Large ribosomal subunit protein uL24 (rpl26) in Schizosaccharomyces pombe

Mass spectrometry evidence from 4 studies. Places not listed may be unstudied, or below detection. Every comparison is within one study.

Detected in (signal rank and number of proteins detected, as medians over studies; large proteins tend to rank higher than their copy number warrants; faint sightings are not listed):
• cultured cells	no. 150 of 2400 (3 studies, 130 to 180)

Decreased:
• phosphate-free medium for 4 h vs before starvation — Schizosaccharomyces pombe whole-cell lysates — 1.5×
• phosphate-free medium for 8 h vs before starvation — Schizosaccharomyces pombe whole-cell lysates — 2.7×
• phosphate-free medium for 12 h vs before starvation — Schizosaccharomyces pombe whole-cell lysates — 3.8×
• phosphate-free medium for 24 h vs before starvation — Schizosaccharomyces pombe whole-cell lysates — 5.5×